== tarbp2, RISC-loading complex subunit tarbp2 in Danio rerio ==

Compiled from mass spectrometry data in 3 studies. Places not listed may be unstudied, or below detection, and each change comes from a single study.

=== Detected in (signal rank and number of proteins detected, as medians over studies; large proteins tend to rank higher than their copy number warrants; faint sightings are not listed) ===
* PAC2 cells	rank 2200 of 6400 (1 study)
* embryo	rank 3400 of 7700 (1 study)
* larval trunk	rank 3900 of 6800 (1 study)